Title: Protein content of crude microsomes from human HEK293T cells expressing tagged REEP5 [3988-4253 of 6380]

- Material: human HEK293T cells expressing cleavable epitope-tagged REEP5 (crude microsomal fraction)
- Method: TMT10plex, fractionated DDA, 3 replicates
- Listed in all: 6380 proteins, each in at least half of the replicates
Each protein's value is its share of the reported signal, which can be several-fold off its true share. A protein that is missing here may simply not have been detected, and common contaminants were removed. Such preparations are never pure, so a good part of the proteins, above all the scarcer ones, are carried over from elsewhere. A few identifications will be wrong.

- NQO2 [P16083]; 16 ppm, known location: cytoplasm
- OSBPL3 [Q9H4L5]; 16 ppm, known location: endoplasmic reticulum and cytoplasm
- MGAT4B [Q9UQ53]; 16 ppm, known location: Golgi
- COG5 [Q9UP83]; 16 ppm, known location: cytoplasm and cytosol
- GRAMD1A [Q96CP6]; 16 ppm, known location: endoplasmic reticulum and cell membrane
- ATF1 [P18846]; 16 ppm, known location: nucleus
- MAP7 [Q14244]; 16 ppm, known location: cytoplasm and perinuclear region
- DCTPP1 [Q9H773]; 16 ppm, known location: mitochondrion and nucleus
- TRIO [O75962]; 16 ppm, known location: cytoplasm and cell projection
- WIZ [O95785]; 16 ppm, known location: nucleus
- B3GALNT2 [Q8NCR0]; 16 ppm, known location: Golgi and endoplasmic reticulum
- USP4 [Q13107]; 16 ppm, known location: cytoplasm and nucleus
- RMC1 [Q96DM3]; 16 ppm, known location: lysosome and late endosome membrane
- ZNF267 [Q14586]; 16 ppm, known location: nucleus
- AGRN [O00468]; 16 ppm, known location: secreted and extracellular space
- ZNF254 [O75437]; 16 ppm, known location: nucleus
- MAEA [Q7L5Y9]; 16 ppm, known location: cytoplasm and nucleus
- UBAC1 [Q9BSL1]; 16 ppm, known location: cytoplasm
- SHMT1 [P34896]; 16 ppm, known location: cytoplasm
- SMAP2 [Q8WU79]; 16 ppm, known location: cytoplasm
- GOSR2 [O14653]; 16 ppm, known location: Golgi and endoplasmic reticulum
- KDM2B [Q8NHM5]; 16 ppm, known location: nucleus and nucleolus
- PSMD9 [O00233]; 16 ppm
- ZZZ3 [Q8IYH5]; 16 ppm, known location: nucleus
- LENG1 [Q96BZ8]; 16 ppm
- STARD3NL [O95772]; 16 ppm, known location: late endosome membrane
- CHAMP1 [Q96JM3]; 16 ppm, known location: nucleus and chromosome
- CROCC [Q5TZA2]; 16 ppm, known location: cytoplasm and cytoskeleton
- CCDC51 [Q96ER9]; 16 ppm, known location: mitochondrion
- NUDCD1 [Q96RS6]; 16 ppm, known location: cytoplasm and nucleus
- EEF2K [O00418]; 16 ppm
- RPRD1A [Q96P16]; 16 ppm, known location: nucleus
- LIN28B [Q6ZN17]; 16 ppm, known location: nucleus and nucleolus
- U2AF1 [Q01081]; 16 ppm, known location: nucleus
- BACE1 [P56817]; 15 ppm, known location: cell membrane and Golgi
- DOCK11 [Q5JSL3]; 15 ppm
- NME3 [Q13232]; 15 ppm, known location: mitochondrion and cytoplasm
- TARS2 [Q9BW92]; 15 ppm, known location: mitochondrion
- ALMS1 [Q8TCU4]; 15 ppm, known location: cytoplasm and cytoskeleton
- SKP1 [P63208]; 15 ppm
- RASA2 [Q15283]; 15 ppm, known location: cytoplasm and perinuclear region
- DGCR8 [Q8WYQ5]; 15 ppm, known location: nucleus and nucleolus
- HEXB [P07686]; 15 ppm, known location: lysosome and cytoplasmic vesicle
- IL6ST [P40189]; 15 ppm, known location: cell membrane and secreted
- VPS4A [Q9UN37]; 15 ppm, known location: late endosome membrane and midbody
- THUMPD1 [Q9NXG2]; 15 ppm
- IMPACT [Q9P2X3]; 15 ppm, known location: cytoplasm
- XPR1 [Q9UBH6]; 15 ppm, known location: cell membrane
- ZNF207 [O43670]; 15 ppm, known location: nucleus and chromosome
- SMPDL3B [Q92485]; 15 ppm, known location: secreted and cell membrane
- USP54 [Q70EL1]; 15 ppm
- SAV1 [Q9H4B6]; 15 ppm, known location: nucleus and cytoplasm
- BRCA1 [P38398]; 15 ppm, known location: nucleus and chromosome
- DLG5 [Q8TDM6]; 15 ppm, known location: cell junction and cell membrane
- COL6A2 [P12110]; 15 ppm, known location: secreted and extracellular space
- KLC3 [Q6P597]; 15 ppm, known location: cytoplasm and cytoskeleton
- CACNA2D1 [P54289]; 15 ppm, known location: membrane and cell membrane
- REEP6 [Q96HR9]; 15 ppm, known location: endoplasmic reticulum and cytoplasmic vesicle
- DPY19L3 [Q6ZPD9]; 15 ppm, known location: endoplasmic reticulum
- FAM76B [Q5HYJ3]; 15 ppm, known location: nucleus
- PRKD2 [Q9BZL6]; 15 ppm, known location: cytoplasm and cell membrane
- U2AF1L4 [Q8WU68]; 15 ppm, known location: nucleus and cytoplasm
- TMEM63B [Q5T3F8]; 15 ppm, known location: cell membrane and endoplasmic reticulum
- MRPL11 [Q9Y3B7]; 15 ppm, known location: mitochondrion
- KDM5C [P41229]; 15 ppm, known location: nucleus
- FUT8 [Q9BYC5]; 15 ppm, known location: Golgi
- HMGCL [P35914]; 15 ppm, known location: mitochondrion and peroxisome
- NDUFA9 [Q16795]; 15 ppm, known location: mitochondrion
- ZBTB48 [P10074]; 15 ppm, known location: nucleus and chromosome
- WDR81 [Q562E7]; 15 ppm, known location: early endosome membrane and late endosome membrane
- CRBN [Q96SW2]; 15 ppm, known location: cytoplasm and nucleus
- MRPL22 [Q9NWU5]; 15 ppm, known location: mitochondrion
- PACC1 [Q9H813]; 15 ppm, known location: cell membrane
- CCDC61 [Q9Y6R9]; 15 ppm, known location: cytoplasm and cytoskeleton
- TIMMDC1 [Q9NPL8]; 15 ppm, known location: mitochondrion
- MPDZ [O75970]; 15 ppm, known location: cell membrane and apical cell membrane
- DPYSL4 [O14531]; 15 ppm, known location: cytoplasm
- APOO [Q9BUR5]; 15 ppm, known location: mitochondrion and secreted
- DZIP3 [Q86Y13]; 15 ppm, known location: cytoplasm
- PTRH2 [Q9Y3E5]; 15 ppm, known location: mitochondrion
- ZC3H10 [Q96K80]; 15 ppm, known location: nucleus
- CENPC [Q03188]; 15 ppm, known location: nucleus and chromosome
- USP36 [Q9P275]; 15 ppm, known location: nucleus and nucleolus
- ZMYM2 [Q9UBW7]; 15 ppm, known location: nucleus
- SH3BGRL [O75368]; 15 ppm, known location: cytoplasm and cytosol
- SUSD5 [O60279]; 15 ppm, known location: membrane
- MAP9 [Q49MG5]; 15 ppm, known location: cytoplasm and cytoskeleton
- NEDD4L [Q96PU5]; 15 ppm, known location: cytoplasm and Golgi
- MBLAC2 [Q68D91]; 15 ppm, known location: endoplasmic reticulum and cell membrane
- SDC2 [P34741]; 15 ppm, known location: membrane
- RPS6KB1 [P23443]; 15 ppm, known location: synapse and synaptosome
- KLHL20 [Q9Y2M5]; 15 ppm, known location: cytoplasm and perinuclear region
- CLK1 [P49759]; 15 ppm, known location: nucleus
- MFAP3L [O75121]; 15 ppm, known location: cell membrane and nucleus
- KIAA1671 [Q9BY89]; 15 ppm
- KAT6B [Q8WYB5]; 15 ppm, known location: nucleus
- MIOS [Q9NXC5]; 15 ppm, known location: lysosome
- ETNK1 [Q9HBU6]; 15 ppm, known location: cytoplasm
- NTMT1 [Q9BV86]; 15 ppm, known location: nucleus
- PON2 [Q15165]; 15 ppm, known location: membrane
- OCLN [Q16625]; 15 ppm, known location: cell membrane and cell junction
- ENTR1 [Q96C92]; 15 ppm, known location: cytoplasm and early endosome
- OGDHL [Q9ULD0]; 15 ppm, known location: mitochondrion
- DFFB [O76075]; 15 ppm, known location: cytoplasm and nucleus
- OSGEP [Q9NPF4]; 15 ppm, known location: cytoplasm and nucleus
- KLHL12 [Q53G59]; 15 ppm, known location: cytoplasmic vesicle and copii-coated vesicle
- HIF1AN [Q9NWT6]; 15 ppm, known location: nucleus and cytoplasm
- PRKD1 [Q15139]; 15 ppm, known location: cytoplasm and cell membrane
- ARHGAP18 [Q8N392]; 15 ppm, known location: cytoplasm
- PPP2R5C [Q13362]; 15 ppm, known location: nucleus and chromosome
- ABRAXAS1 [Q6UWZ7]; 15 ppm, known location: nucleus
- NOA1 [Q8NC60]; 15 ppm, known location: mitochondrion
- SNX30 [Q5VWJ9]; 15 ppm, known location: early endosome membrane
- FLT4 [P35916]; 15 ppm, known location: cell membrane and cytoplasm
- NFKB1 [P19838]; 15 ppm, known location: cytoplasm and nucleus
- NRP2 [O60462]; 15 ppm, known location: membrane and secreted
- LIPA [P38571]; 15 ppm, known location: lysosome
- MRRF [Q96E11]; 15 ppm, known location: mitochondrion
- BCL2L13 [Q9BXK5]; 15 ppm, known location: mitochondrion and nucleus
- RC3H2 [Q9HBD1]; 15 ppm, known location: cytoplasm and p-body
- UGT8 [Q16880]; 15 ppm, known location: membrane and endoplasmic reticulum
- HAUS5 [O94927]; 15 ppm, known location: cytoplasm and cytoskeleton
- NUDCD2 [Q8WVJ2]; 15 ppm, known location: chromosome and centromere
- ZNF687 [Q8N1G0]; 15 ppm, known location: cytoplasm and nucleus
- DIS3L [Q8TF46]; 15 ppm, known location: cytoplasm
- DDA1 [Q9BW61]; 15 ppm
- TRMT1 [Q9NXH9]; 15 ppm, known location: mitochondrion and nucleus
- WDR24 [Q96S15]; 14 ppm, known location: lysosome
- MARCHF7 [Q9H992]; 14 ppm, known location: cytoplasm
- PPCS [Q9HAB8]; 14 ppm
- ARAF [P10398]; 14 ppm
- SPCS1 [Q9Y6A9]; 14 ppm, known location: endoplasmic reticulum
- MORC3 [Q14149]; 14 ppm, known location: nucleus and nucleoplasm
- EME1 [Q96AY2]; 14 ppm, known location: nucleus and nucleolus
- DAZAP1 [Q96EP5]; 14 ppm, known location: cytoplasm and nucleus
- STXBP5 [Q5T5C0]; 14 ppm, known location: cytoplasm and cell membrane
- COPS7B [Q9H9Q2]; 14 ppm, known location: cytoplasm and nucleus
- PCDH7 [O60245]; 14 ppm, known location: cell membrane
- MERTK [Q12866]; 14 ppm, known location: cell membrane
- EIF2AK4 [Q9P2K8]; 14 ppm, known location: cytoplasm
- SLC30A1 [Q9Y6M5]; 14 ppm, known location: cell membrane and basolateral cell membrane
- FBXO5 [Q9UKT4]; 14 ppm, known location: nucleus and cytoplasm
- ACOT9 [Q9Y305]; 14 ppm, known location: mitochondrion
- SEPTIN10 [Q9P0V9]; 14 ppm, known location: cytoplasm and cytoskeleton
- ABHD14B [Q96IU4]; 14 ppm, known location: cytoplasm and nucleus
- PSMC3IP [Q9P2W1]; 14 ppm, known location: nucleus
- ZMYM3 [Q14202]; 14 ppm, known location: nucleus
- SCAMP4 [Q969E2]; 14 ppm, known location: membrane
- EFR3A [Q14156]; 14 ppm, known location: cell membrane and cytoplasm
- SLC9A8 [Q9Y2E8]; 14 ppm, known location: Golgi and endosome
- ARL1 [P40616]; 14 ppm, known location: Golgi and membrane
- CHRNA5 [P30532]; 14 ppm, known location: synaptic cell membrane and cell membrane
- KDM8 [Q8N371]; 14 ppm, known location: nucleus and chromosome
- SRRM1 [Q8IYB3]; 14 ppm, known location: nucleus
- ASNSD1 [Q9NWL6]; 14 ppm
- ITGA5 [P08648]; 14 ppm, known location: cell membrane and cell junction
- ARL2 [P36404]; 14 ppm, known location: mitochondrion and cytoplasm
- DHRS13 [Q6UX07]; 14 ppm, known location: secreted
- H6PD [O95479]; 14 ppm, known location: endoplasmic reticulum
- LOX [P28300]; 14 ppm, known location: secreted and extracellular space
- CCDC117 [Q8IWD4]; 14 ppm, known location: cytoplasm and cytoskeleton
- PDSS2 [Q86YH6]; 14 ppm, known location: mitochondrion
- HLA-E [P13747]; 14 ppm, known location: cell membrane and Golgi
- SLC27A2 [O14975]; 14 ppm, known location: endoplasmic reticulum and peroxisome
- ANKRD44 [Q8N8A2]; 14 ppm
- GLCE [O94923]; 14 ppm, known location: Golgi
- NOS1AP [O75052]; 14 ppm, known location: cell projection and filopodium
- CWF19L1 [Q69YN2]; 14 ppm
- NT5C3A [Q9H0P0]; 14 ppm, known location: cytoplasm and endoplasmic reticulum
- PDHX [O00330]; 14 ppm, known location: mitochondrion
- NEK4 [P51957]; 14 ppm, known location: cell projection and cilium
- LIN9 [Q5TKA1]; 14 ppm, known location: nucleus and nucleoplasm
- L3MBTL2 [Q969R5]; 14 ppm, known location: nucleus
- TRAPPC5 [Q8IUR0]; 14 ppm, known location: Golgi and endoplasmic reticulum
- IFT57 [Q9NWB7]; 14 ppm, known location: cell projection and cilium
- WDR4 [P57081]; 14 ppm, known location: nucleus and chromosome
- AMPD2 [Q01433]; 14 ppm
- APOOL [Q6UXV4]; 14 ppm, known location: mitochondrion
- TNRC18 [O15417]; 14 ppm
- PCSK5 [Q92824]; 14 ppm, known location: secreted and endomembrane system
- CDC23 [Q9UJX2]; 14 ppm
- SCAI [Q8N9R8]; 14 ppm, known location: membrane and nucleus
- GIPC3 [Q8TF64]; 14 ppm
- RPF1 [Q9H9Y2]; 14 ppm, known location: nucleus and nucleolus
- DHDDS [Q86SQ9]; 14 ppm, known location: endoplasmic reticulum
- PLEKHM2 [Q8IWE5]; 14 ppm, known location: cytoplasm and lysosome
- LRCH3 [Q96II8]; 14 ppm, known location: cytoplasm
- PRKCQ [Q04759]; 14 ppm, known location: cytoplasm and cell membrane
- TBC1D20 [Q96BZ9]; 14 ppm, known location: membrane
- TSPAN31 [Q12999]; 14 ppm, known location: membrane
- HYPK [Q9NX55]; 14 ppm, known location: nucleus and cytoplasm
- NRF1 [Q16656]; 14 ppm, known location: nucleus
- LMBR1 [Q8WVP7]; 14 ppm, known location: membrane
- MED27 [Q6P2C8]; 14 ppm, known location: nucleus
- CCP110 [O43303]; 14 ppm, known location: cytoplasm and cytoskeleton
- TRIM71 [Q2Q1W2]; 14 ppm, known location: cytoplasm and p-body
- ZNF770 [Q6IQ21]; 14 ppm, known location: nucleus
- HYCC1 [Q9BYI3]; 14 ppm, known location: cytoplasm and cytosol
- IDI1 [Q13907]; 14 ppm, known location: peroxisome
- MCCC1 [Q96RQ3]; 14 ppm, known location: mitochondrion
- CEP72 [Q9P209]; 14 ppm, known location: cytoplasm and cytoskeleton
- ANKRD26 [Q9UPS8]; 14 ppm
- DGAT1 [O75907]; 14 ppm, known location: endoplasmic reticulum
- PARN [O95453]; 14 ppm, known location: nucleus and cytoplasm
- PALS1 [Q8N3R9]; 14 ppm, known location: Golgi and cell membrane
- AXIN1 [O15169]; 14 ppm, known location: cytoplasm and nucleus
- AKAP11 [Q9UKA4]; 14 ppm, known location: cytoplasm and cytoskeleton
- ARFGAP2 [Q8N6H7]; 14 ppm, known location: cytoplasm and Golgi
- IDH3B [O43837]; 14 ppm, known location: mitochondrion
- ETFDH [Q16134]; 14 ppm, known location: mitochondrion
- NT5C [Q8TCD5]; 14 ppm, known location: cytoplasm
- LRRC8A [Q8IWT6]; 14 ppm, known location: cell membrane and lysosome
- MCAM [P43121]; 14 ppm, known location: membrane
- PGAP1 [Q75T13]; 14 ppm, known location: endoplasmic reticulum
- PPP1R21 [Q6ZMI0]; 14 ppm, known location: early endosome
- BCAT1 [P54687]; 14 ppm, known location: cytoplasm
- EXTL3 [O43909]; 14 ppm, known location: endoplasmic reticulum and Golgi
- HMMR [O75330]; 14 ppm, known location: cell surface and cytoplasm
- PFKFB2 [O60825]; 14 ppm
- ZBTB34 [Q8NCN2]; 13 ppm, known location: nucleus
- METTL6 [Q8TCB7]; 13 ppm, known location: cytoplasm and nucleus
- LEO1 [Q8WVC0]; 13 ppm, known location: nucleus
- PTPRU [Q92729]; 13 ppm, known location: cell junction and cell membrane
- POLDIP2 [Q9Y2S7]; 13 ppm, known location: mitochondrion and nucleus
- SMARCD2 [Q92925]; 13 ppm, known location: nucleus
- MARK2 [Q7KZI7]; 13 ppm, known location: cell membrane and cytoplasm
- INTS14 [Q96SY0]; 13 ppm, known location: nucleus
- IPO8 [O15397]; 13 ppm, known location: cytoplasm and nucleus
- STAM2 [O75886]; 13 ppm, known location: cytoplasm and early endosome membrane
- SLC9A6 [Q92581]; 13 ppm, known location: endosome membrane and recycling endosome membrane
- GPR108 [Q9NPR9]; 13 ppm, known location: Golgi
- STK25 [O00506]; 13 ppm, known location: cytoplasm and Golgi
- KIAA0930 [Q6ICG6]; 13 ppm
- FCHO2 [Q0JRZ9]; 13 ppm, known location: membrane and clathrin-coated pit
- SLX9 [Q9NSI2]; 13 ppm, known location: nucleus and nucleolus
- PPP2R5A [Q15172]; 13 ppm, known location: cytoplasm and nucleus
- SIPA1L2 [Q9P2F8]; 13 ppm
- SDC4 [P31431]; 13 ppm, known location: membrane and secreted
- CTNNAL1 [Q9UBT7]; 13 ppm, known location: cytoplasm and cytoskeleton
- CCNA2 [P20248]; 13 ppm, known location: nucleus and cytoplasm
- NIBAN2 [Q96TA1]; 13 ppm, known location: cytoplasm and cytosol
- DNA2 [P51530]; 13 ppm, known location: nucleus and mitochondrion
- CLCN2 [P51788]; 13 ppm, known location: cell membrane and basolateral cell membrane
- ZNF655 [Q8N720]; 13 ppm, known location: nucleus
- MYG1 [Q9HB07]; 13 ppm, known location: nucleus and nucleoplasm
- POLD2 [P49005]; 13 ppm, known location: nucleus
- PXDN [Q92626]; 13 ppm, known location: secreted and extracellular space
- EEF1AKMT4 [P0DPD7]; 13 ppm
- MARK1 [Q9P0L2]; 13 ppm, known location: cell membrane and cytoplasm
- RBM33 [Q96EV2]; 13 ppm, known location: nucleus and cytoplasm
- TMEM134 [Q9H6X4]; 13 ppm, known location: membrane and cytoplasm
- EXOSC6 [Q5RKV6]; 13 ppm, known location: cytoplasm and nucleus
- ARID1B [Q8NFD5]; 13 ppm, known location: nucleus
- GTF2B [Q00403]; 13 ppm, known location: nucleus and chromosome
- KBTBD4 [Q9NVX7]; 13 ppm
- RBM45 [Q8IUH3]; 13 ppm, known location: cytoplasm and nucleus
- STAG1 [Q8WVM7]; 13 ppm, known location: nucleus and chromosome
- PFDN4 [Q9NQP4]; 13 ppm, known location: nucleus and cytoplasm
- ABR [Q12979]; 13 ppm, known location: cell projection and dendritic spine
- TOMM5 [Q8N4H5]; 13 ppm, known location: mitochondrion
- TTC3 [P53804]; 13 ppm, known location: nucleus and cytoplasm
- FBXO11 [Q86XK2]; 13 ppm, known location: nucleus and chromosome
- TMEM63A [O94886]; 13 ppm, known location: lysosome and early endosome membrane
- GOLPH3L [Q9H4A5]; 13 ppm, known location: Golgi
- VANGL2 [Q9ULK5]; 13 ppm, known location: cell membrane
- AMPH [P49418]; 13 ppm, known location: cytoplasmic vesicle and secretory vesicle